## Paracoccidioides brasiliensis PADG_00422 RRM domain-containing protein

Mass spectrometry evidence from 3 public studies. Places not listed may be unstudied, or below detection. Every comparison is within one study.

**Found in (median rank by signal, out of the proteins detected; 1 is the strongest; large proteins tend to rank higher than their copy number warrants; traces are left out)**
yeast cells: #55 of 1200 (1 study)
cultured cells: #70 of 1000 (2 studies, 66 to 73)

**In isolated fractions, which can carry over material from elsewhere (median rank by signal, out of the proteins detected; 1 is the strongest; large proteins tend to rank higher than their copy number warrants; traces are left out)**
cultured cells, extracellular vesicles: #140 of 660 (1 study)